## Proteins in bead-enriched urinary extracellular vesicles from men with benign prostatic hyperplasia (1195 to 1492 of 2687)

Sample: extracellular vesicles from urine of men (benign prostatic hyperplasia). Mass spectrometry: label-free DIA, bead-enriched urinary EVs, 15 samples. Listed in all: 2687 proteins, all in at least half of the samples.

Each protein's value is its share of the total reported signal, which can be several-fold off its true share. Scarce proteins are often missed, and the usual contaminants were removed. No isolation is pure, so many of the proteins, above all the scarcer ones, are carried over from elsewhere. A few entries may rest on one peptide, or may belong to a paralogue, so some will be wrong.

1195. H1-5	32 ppm, usual location: nucleus and chromosome
1196. ARPC5	32 ppm, usual location: cytoplasm and cytoskeleton
1197. TSTD1	32 ppm, seen in 14 of 15, usual location: cytoplasm and perinuclear region
1198. PSMA3	31 ppm, usual location: cytoplasm and nucleus
1199. BCAS1	31 ppm, usual location: cytoplasm
1200. GDI1	31 ppm, seen in 14 of 15, usual location: cytoplasm and Golgi
1201. TAGLN2	31 ppm
1202. EPCAM	31 ppm, usual location: lateral cell membrane and cell junction
1203. LTBP1	31 ppm, usual location: secreted and extracellular space
1204. SLC13A2	31 ppm, seen in 14 of 15, usual location: apical cell membrane
1205. ABO	31 ppm, seen in 13 of 15, usual location: Golgi and secreted
1206. MASP1	31 ppm, seen in 13 of 15, usual location: secreted
1207. IL10RB	31 ppm, seen in 14 of 15, usual location: membrane
1208. FRK	31 ppm, seen in 14 of 15, usual location: cytoplasm and nucleus
1209. PTGR2	31 ppm, usual location: cytoplasm
1210. CCT6A	31 ppm, seen in 14 of 15, usual location: cytoplasm
1211. MCAT	31 ppm, usual location: mitochondrion
1212. ULBP3	31 ppm, usual location: cell membrane
1213. PLS3	31 ppm, usual location: cytoplasm
1214. PLXNB2	31 ppm, usual location: cell membrane
1215. SCGB3A1	31 ppm, usual location: secreted
1216. USP14	31 ppm, usual location: cytoplasm and cell membrane
1217. FDPS	31 ppm, seen in 14 of 15, usual location: cytoplasm
1218. CA12	31 ppm, usual location: membrane and cell membrane
1219. LPL	30 ppm, seen in 14 of 15, usual location: cell membrane and secreted
1220. RAP1B	30 ppm, usual location: cell membrane and cytoplasm
1221. RARRES2	30 ppm, usual location: secreted
1222. DLST	30 ppm, seen in 13 of 15, usual location: mitochondrion and nucleus
1223. UEVLD	30 ppm
1224. CNTNAP2	30 ppm, seen in 14 of 15, usual location: membrane and cell projection
1225. RHOG	30 ppm, usual location: cell membrane
1226. GLIPR2	30 ppm, usual location: Golgi
1227. C8B	30 ppm, seen in 14 of 15, usual location: secreted and target cell membrane
1228. GK	30 ppm, seen in 14 of 15, usual location: mitochondrion and nucleus
1229. PLEKHB2	30 ppm, seen in 13 of 15, usual location: recycling endosome membrane
1230. HINT1	30 ppm, usual location: cytoplasm and nucleus
1231. CFL2	30 ppm, usual location: nucleus and cytoplasm
1232. IMPA2	30 ppm, seen in 14 of 15, usual location: cytoplasm
1233. CALCA	30 ppm, usual location: secreted
1234. SUMO2	30 ppm, usual location: nucleus and pml body
1235. PTPRO	30 ppm, usual location: membrane
1236. IFITM3	30 ppm, usual location: cell membrane and late endosome membrane
1237. SI	30 ppm, seen in 13 of 15, usual location: apical cell membrane
1238. ATP6V0C	30 ppm, usual location: cytoplasmic vesicle and clathrin-coated vesicle membrane
1239. CCT7	30 ppm, seen in 14 of 15, usual location: cytoplasm
1240. NDRG2	30 ppm, usual location: cytoplasm and perinuclear region
1241. MXRA5	30 ppm, usual location: secreted
1242. SLC25A6	29 ppm, usual location: mitochondrion and membrane
1243. RRAS2	29 ppm, seen in 14 of 15, usual location: cell membrane and Golgi
1244. ASRGL1	29 ppm, usual location: cytoplasm
1245. GNAI3	29 ppm, seen in 13 of 15, usual location: cytoplasm and cell membrane
1246. FLNA	29 ppm, usual location: cytoplasm and cell cortex
1247. SPINK1	29 ppm, usual location: secreted
1248. MMP15	29 ppm, seen in 13 of 15, usual location: membrane
1249. MMP9	29 ppm, seen in 13 of 15, usual location: secreted and extracellular space
1250. SNED1	29 ppm, seen in 14 of 15, usual location: secreted and extracellular space
1251. ABCA1	29 ppm, seen in 9 of 15, usual location: cell membrane and endosome
1252. KRT18	29 ppm, usual location: nucleus and cytoplasm
1253. SLITRK4	29 ppm, usual location: membrane and cell membrane
1254. TUBA4A	29 ppm, seen in 13 of 15, usual location: cytoplasm and cytoskeleton
1255. SULF2	29 ppm, seen in 13 of 15, usual location: endoplasmic reticulum and Golgi
1256. RAB1B	29 ppm, usual location: cytoplasm and membrane
1257. GPX1	29 ppm, seen in 14 of 15, usual location: cytoplasm and mitochondrion
1258. TINAGL1	29 ppm, usual location: secreted
1259. SDCBP2	29 ppm, seen in 13 of 15, usual location: cytoplasm and nucleus
1260. EEF1G	29 ppm
1261. TYMP	29 ppm, seen in 14 of 15
1262. JMJD8	29 ppm, seen in 13 of 15, usual location: endoplasmic reticulum and cytoplasm
1263. HSPA4	29 ppm, usual location: cytoplasm
1264. EFHD2	29 ppm, usual location: membrane raft
1265. RCN1	29 ppm, usual location: endoplasmic reticulum
1266. SCRN2	29 ppm, seen in 14 of 15
1267. IGLV1-36	28 ppm, usual location: secreted and cell membrane
1268. GPT	28 ppm, usual location: cytoplasm
1269. CHMP1A	28 ppm, usual location: cytoplasm and endosome membrane
1270. MANBA	28 ppm, seen in 14 of 15, usual location: lysosome
1271. ATP6V1F	28 ppm, usual location: cytoplasmic vesicle and secretory vesicle
1272. SEMA7A	28 ppm, usual location: cell membrane
1273. PLOD3	28 ppm, seen in 14 of 15, usual location: rough endoplasmic reticulum and endoplasmic reticulum
1274. LAS2	28 ppm, seen in 9 of 15, usual location: secreted
1275. ALDH2	28 ppm, seen in 12 of 15, usual location: mitochondrion
1276. hCG_2003024	28 ppm
1277. MIA3	28 ppm, usual location: endoplasmic reticulum
1278. BCAN	28 ppm, seen in 14 of 15, usual location: secreted and extracellular space
1279. TACSTD2	28 ppm, usual location: membrane
1280. ST3GAL4	28 ppm, seen in 14 of 15, usual location: Golgi and secreted
1281. SMPDL3A	28 ppm, usual location: secreted
1282. LTBP3	28 ppm, usual location: secreted and extracellular space
1283. NIBAN2	28 ppm, seen in 13 of 15, usual location: cytoplasm and cytosol
1284. UBE2L3	28 ppm, usual location: nucleus and cytoplasm
1285. ACP1	28 ppm, seen in 14 of 15, usual location: cytoplasm
1286. VPS25	28 ppm, seen in 13 of 15, usual location: cytoplasm and endosome membrane
1287. NQO2	28 ppm, usual location: cytoplasm
1288. RAB5B	28 ppm, seen in 14 of 15, usual location: cell membrane and early endosome membrane
1289. ROR2	28 ppm, seen in 12 of 15, usual location: cell membrane
1290. ITGA3	28 ppm, seen in 13 of 15, usual location: cell membrane and cell projection
1291. PLTP	28 ppm, seen in 14 of 15, usual location: secreted and nucleus
1292. EFHD1	28 ppm, usual location: mitochondrion
1293. CRYAA	27 ppm, usual location: cytoplasm and nucleus
1294. PYGB	27 ppm, seen in 13 of 15
1295. TOM1L2	27 ppm, seen in 14 of 15
1296. MAN2A2	27 ppm, seen in 14 of 15, usual location: Golgi
1297. AIF1L	27 ppm, usual location: cytoplasm and cytoskeleton
1298. RBBP9	27 ppm
1299. NT5E	27 ppm, usual location: cell membrane
1300. IGHV2-70	27 ppm, seen in 13 of 15, usual location: secreted and cell membrane
1301. SRC	27 ppm, usual location: cell membrane and mitochondrion
1302. PSMA5	27 ppm, usual location: cytoplasm and nucleus
1303. PDCD5	27 ppm
1304. IGLV3-12	27 ppm, seen in 12 of 15, usual location: secreted and cell membrane
1305. SSC4D	27 ppm, seen in 10 of 15, usual location: secreted
1306. SVEP1	27 ppm, seen in 14 of 15, usual location: secreted and nucleus
1307. PTTG1IP	27 ppm, usual location: membrane and cytoplasm
1308. BAX	27 ppm, usual location: mitochondrion and cytoplasm
1309. PRPS1	27 ppm, seen in 12 of 15
1310. EML2	27 ppm, seen in 14 of 15, usual location: cytoplasm and cytoskeleton
1311. LIFR	27 ppm, usual location: cell membrane and secreted
1312. STK24	27 ppm, seen in 14 of 15, usual location: cytoplasm and nucleus
1313. ARF6	27 ppm, seen in 13 of 15, usual location: cytoplasm and cytosol
1314. S100A16	27 ppm, usual location: nucleus and nucleolus
1315. GCA	27 ppm, seen in 14 of 15, usual location: cytoplasm and cytoplasmic granule membrane
1316. STX3	27 ppm, usual location: apical cell membrane and nucleus
1317. PSMD9	27 ppm, seen in 13 of 15
1318. FNBP1L	27 ppm, seen in 14 of 15, usual location: cytoplasm and cytoskeleton
1319. IGLV10-54	27 ppm, seen in 14 of 15, usual location: secreted and cell membrane
1320. FXYD2	26 ppm, seen in 13 of 15, usual location: membrane
1321. ST3GAL1	26 ppm, seen in 14 of 15, usual location: Golgi and secreted
1322. MYH9	26 ppm, usual location: cytoplasm and cytoskeleton
1323. IGFBP4	26 ppm, usual location: secreted
1324. SNX18	26 ppm, seen in 13 of 15, usual location: endomembrane system and endosome membrane
1325. PHYKPL	26 ppm, seen in 11 of 15, usual location: mitochondrion
1326. CLUL1	26 ppm, usual location: secreted
1327. HK3	26 ppm, seen in 14 of 15
1328. NAAA	26 ppm, seen in 14 of 15, usual location: lysosome and membrane
1329. DGCR2	26 ppm, usual location: membrane
1330. ACY3	26 ppm, seen in 14 of 15, usual location: apical cell membrane and cytoplasm
1331. PGM2	26 ppm, seen in 14 of 15, usual location: cytoplasm and cytosol
1332. SOD2	26 ppm, usual location: mitochondrion
1333. PPP2CA	26 ppm, seen in 14 of 15, usual location: cytoplasm and nucleus
1334. SULT1C2	26 ppm, usual location: cytoplasm and lysosome
1335. EEF1B2	26 ppm
1336. IGHV1-18	26 ppm, seen in 14 of 15, usual location: secreted and cell membrane
1337. DBI	26 ppm, usual location: endoplasmic reticulum and Golgi
1338. HEBP2	26 ppm, usual location: cytoplasm and mitochondrion
1339. UBE2D3/UBE2D2	26 ppm, seen in 11 of 15, usual location: cell membrane and endosome membrane
1340. SFRP1	26 ppm, usual location: secreted
1341. APOC2	26 ppm, usual location: secreted
1342. HS6ST2	26 ppm, usual location: membrane
1343. MITD1	26 ppm, seen in 14 of 15, usual location: late endosome membrane and midbody
1344. SERPINB8	26 ppm, usual location: cytoplasm
1345. PSMB6	26 ppm, seen in 12 of 15, usual location: cytoplasm and nucleus
1346. DCBLD2	26 ppm, seen in 13 of 15, usual location: membrane
1347. CD276	26 ppm, seen in 14 of 15, usual location: membrane
1348. GPD1L	26 ppm, usual location: cytoplasm
1349. GALK1	26 ppm, seen in 14 of 15
1350. BPNT2	25 ppm, usual location: Golgi
1351. MYO1C	25 ppm, seen in 14 of 15, usual location: cytoplasm and nucleus
1352. FLOT2	25 ppm, usual location: cell membrane and membrane
1353. NCSTN	25 ppm, seen in 13 of 15, usual location: membrane and cytoplasmic vesicle membrane
1354. C1QTNF5	25 ppm, seen in 11 of 15, usual location: secreted
1355. SLC23A1	25 ppm, seen in 13 of 15, usual location: cell membrane
1356. CLSTN1	25 ppm, usual location: postsynaptic cell membrane and endoplasmic reticulum
1357. VAMP3	25 ppm, usual location: early endosome membrane and recycling endosome membrane
1358. EIF4A1	25 ppm, seen in 14 of 15, usual location: cytoplasm and perinuclear region
1359. ASGR2	25 ppm, seen in 13 of 15, usual location: membrane
1360. TCP1	25 ppm, usual location: cytoplasm and cytosol
1361. RAB18	25 ppm, seen in 14 of 15, usual location: endoplasmic reticulum and Golgi
1362. C8G	25 ppm, usual location: secreted and target cell membrane
1363. PAK2	25 ppm, seen in 14 of 15, usual location: cytoplasm and nucleus
1364. AIF1	25 ppm, seen in 14 of 15, usual location: cytoplasm and cytoskeleton
1365. ACSL4	25 ppm, usual location: mitochondrion and peroxisome
1366. ARL15	25 ppm, seen in 14 of 15
1367. KIF12	25 ppm, seen in 14 of 15, usual location: cytoplasm and cytoskeleton
1368. CRIP2	25 ppm, seen in 14 of 15
1369. RPS19	25 ppm, usual location: cytoplasm and nucleus
1370. PDGFRB	25 ppm, seen in 14 of 15, usual location: cell membrane and cytoplasmic vesicle
1371. RAB8B	25 ppm, seen in 14 of 15, usual location: cell membrane and cytoplasmic vesicle
1372. ANG	25 ppm, usual location: secreted and nucleus
1373. RAB3D	25 ppm, usual location: cell membrane
1374. PDIA6	25 ppm, seen in 14 of 15, usual location: endoplasmic reticulum and cell membrane
1375. UGT8	25 ppm, seen in 11 of 15, usual location: membrane and endoplasmic reticulum
1376. KLKB1	25 ppm, usual location: secreted
1377. WARS1	25 ppm, seen in 14 of 15, usual location: cytoplasm
1378. STEAP4	25 ppm, seen in 14 of 15, usual location: cell membrane and Golgi
1379. GCNT2	25 ppm, usual location: Golgi
1380. PLAT	25 ppm, seen in 14 of 15, usual location: secreted and extracellular space
1381. LYPLA2	25 ppm, seen in 14 of 15, usual location: cytoplasm
1382. COL7A1	25 ppm, seen in 11 of 15, usual location: secreted and extracellular space
1383. CRP	25 ppm, usual location: secreted
1384. YWHAH	24 ppm
1385. PILRA	24 ppm, seen in 14 of 15, usual location: cell membrane and secreted
1386. IGKJ4	24 ppm, seen in 14 of 15
1387. GNAQ	24 ppm, usual location: cell membrane and Golgi
1388. RAB3B	24 ppm, usual location: cell membrane and Golgi
1389. QDPR	24 ppm
1390. CNP	24 ppm, usual location: membrane and melanosome
1391. ADGRF1	24 ppm, usual location: cell membrane and secreted
1392. RPSA	24 ppm, seen in 14 of 15, usual location: cell membrane and cytoplasm
1393. ACAT2	24 ppm, usual location: cytoplasm and cytosol
1394. ERAP1	24 ppm, seen in 14 of 15, usual location: endoplasmic reticulum
1395. PPP1R12B	24 ppm, seen in 14 of 15, usual location: cytoplasm and cytoskeleton
1396. CORO1B	24 ppm, seen in 14 of 15, usual location: cytoplasm and cytoskeleton
1397. FGFBP2	24 ppm, seen in 13 of 15, usual location: secreted and extracellular space
1398. ADGRL2	24 ppm, usual location: postsynaptic cell membrane
1399. PTMA	24 ppm, seen in 12 of 15, usual location: nucleus
1400. MAPK1	24 ppm, seen in 14 of 15, usual location: cytoplasm and cytoskeleton
1401. ALAD	24 ppm, seen in 14 of 15, usual location: cytoplasm and cytosol
1402. SERPINB5	24 ppm, seen in 14 of 15, usual location: secreted and extracellular space
1403. FAM234A	24 ppm, seen in 14 of 15, usual location: membrane
1404. BIN1	24 ppm, usual location: nucleus and cytoplasm
1405. PSMA6	24 ppm, seen in 14 of 15, usual location: cytoplasm and nucleus
1406. PTGES3	24 ppm, usual location: cytoplasm
1407. ASPA	24 ppm, usual location: cytoplasm and nucleus
1408. CSF1R	24 ppm, usual location: cell membrane
1409. MUC5AC	24 ppm, usual location: secreted
1410. VAMP8	24 ppm, usual location: lysosome and early endosome membrane
1411. ATP6V1H	24 ppm, usual location: cytoplasmic vesicle and clathrin-coated vesicle membrane
1412. TOR1AIP1	24 ppm, usual location: nucleus
1413. CD46	24 ppm, usual location: cytoplasmic vesicle and secretory vesicle
1414. SPINT2	24 ppm, usual location: cell membrane and cytoplasm
1415. RHOB	24 ppm, seen in 14 of 15, usual location: late endosome membrane and cell membrane
1416. B3GALNT1	24 ppm, seen in 14 of 15, usual location: Golgi
1417. ASL	24 ppm
1418. CAMP	23 ppm, usual location: secreted and vesicle
1419. ARF4	23 ppm, seen in 14 of 15, usual location: Golgi and membrane
1420. RNPEP	23 ppm, usual location: secreted
1421. GLMP	23 ppm, seen in 12 of 15, usual location: lysosome
1422. PDXP	23 ppm, seen in 14 of 15, usual location: cytoplasm and cytosol
1423. F7	23 ppm, seen in 14 of 15, usual location: secreted
1424. LGALS1	23 ppm, usual location: secreted and extracellular space
1425. SHISA7	23 ppm, seen in 14 of 15, usual location: postsynaptic density membrane
1426. CAPN5	23 ppm, seen in 14 of 15
1427. CHGB	23 ppm, usual location: secreted
1428. EPHA2	23 ppm, seen in 13 of 15, usual location: cell membrane and cell projection
1429. IL1R1	23 ppm, usual location: membrane and cell membrane
1430. ZNF660	23 ppm, seen in 13 of 15, usual location: nucleus
1431. COLEC12	23 ppm, usual location: membrane
1432. ADSS2	23 ppm, seen in 13 of 15, usual location: cytoplasm and mitochondrion
1433. RAB27B	23 ppm, usual location: membrane and late endosome
1434. CRIP1	23 ppm, seen in 9 of 15
1435. TUBA1C	23 ppm, seen in 14 of 15, usual location: cytoplasm and cytoskeleton
1436. CRIPTO/CRIPTO3	23 ppm, seen in 13 of 15, usual location: cell membrane and secreted
1437. AGA	23 ppm, seen in 10 of 15, usual location: lysosome
1438. RPS15A	23 ppm, seen in 12 of 15, usual location: cytoplasm and nucleus
1439. NOMO3/NOMO1/NOMO2	23 ppm, usual location: endoplasmic reticulum
1440. GALE	23 ppm, seen in 14 of 15
1441. CCT5	23 ppm, usual location: cytoplasm and cytoskeleton
1442. COL4A6	23 ppm, seen in 13 of 15, usual location: secreted and extracellular space
1443. TXNL1	23 ppm, usual location: cytoplasm and nucleus
1444. NAPA	23 ppm, seen in 14 of 15, usual location: cell membrane
1445. DPP3	23 ppm, usual location: cytoplasm and cytosol
1446. TFR2	23 ppm, seen in 12 of 15, usual location: cell membrane and cytoplasm
1447. GPR180	23 ppm, usual location: membrane
1448. SSC5D	23 ppm, seen in 14 of 15, usual location: secreted and cytoplasm
1449. EPHA4	23 ppm, seen in 14 of 15, usual location: cell membrane and cell projection
1450. CCT3	22 ppm, usual location: cytoplasm
1451. CXCL14	22 ppm, usual location: secreted
1452. DCDC2	22 ppm, seen in 12 of 15, usual location: cell projection and cilium
1453. EMC10	22 ppm, usual location: endoplasmic reticulum and secreted
1454. MILR1	22 ppm, seen in 13 of 15, usual location: cell membrane
1455. ANGPTL6	22 ppm, seen in 14 of 15, usual location: secreted
1456. F10	22 ppm, seen in 13 of 15, usual location: secreted
1457. RGMA	22 ppm, usual location: cell membrane
1458. FBLN2	22 ppm, usual location: secreted and extracellular space
1459. KPNB1	22 ppm, usual location: cytoplasm and nucleus
1460. MOB1A	22 ppm
1461. NID2	22 ppm, seen in 14 of 15, usual location: secreted and extracellular space
1462. TLR2	22 ppm, seen in 14 of 15, usual location: membrane and cytoplasmic vesicle
1463. SFN	22 ppm, usual location: cytoplasm and nucleus
1464. VPS26A	22 ppm, seen in 13 of 15, usual location: cytoplasm and endosome membrane
1465. ALPI	22 ppm, usual location: cell membrane
1466. COX16	22 ppm, usual location: mitochondrion
1467. PDCD10	22 ppm, seen in 13 of 15, usual location: cytoplasm and Golgi
1468. ZBTB8OS	22 ppm
1469. RBKS	22 ppm, usual location: cytoplasm and nucleus
1470. GALNT2	22 ppm, seen in 14 of 15, usual location: Golgi and secreted
1471. CYRIB	22 ppm, seen in 14 of 15, usual location: membrane and mitochondrion
1472. SULT1A1	22 ppm, seen in 14 of 15, usual location: cytoplasm
1473. CRB2	22 ppm, seen in 14 of 15, usual location: apical cell membrane and cytoplasm
1474. ALDH4A1	22 ppm, seen in 13 of 15, usual location: mitochondrion
1475. GHITM	22 ppm, seen in 8 of 15, usual location: mitochondrion
1476. ART1	22 ppm, usual location: sarcoplasmic reticulum membrane
1477. OCC1	22 ppm
1478. KREMEN1	22 ppm, usual location: cell membrane
1479. SLCO4C1	22 ppm, usual location: basolateral cell membrane
1480. IFI30	21 ppm, seen in 11 of 15, usual location: secreted and lysosome
1481. NCAM2	21 ppm, usual location: cell membrane
1482. PLA2G2A	21 ppm, usual location: secreted and cell membrane
1483. PAFAH1B2	21 ppm, seen in 14 of 15, usual location: cytoplasm
1484. NIF3L1	21 ppm, seen in 13 of 15, usual location: cytoplasm and nucleus
1485. FLNB	21 ppm, usual location: cytoplasm and cell cortex
1486. CCT2	21 ppm, usual location: cytoplasm
1487. SPR	21 ppm, usual location: cytoplasm
1488. RRAS	21 ppm, seen in 13 of 15, usual location: cell membrane
1489. RAB4B	21 ppm, seen in 13 of 15, usual location: cell membrane and early endosome membrane
1490. SLC22A6	21 ppm, usual location: basolateral cell membrane and basal cell membrane
1491. B3GNT8	21 ppm, seen in 12 of 15, usual location: Golgi
1492. TRB	21 ppm, usual location: cell membrane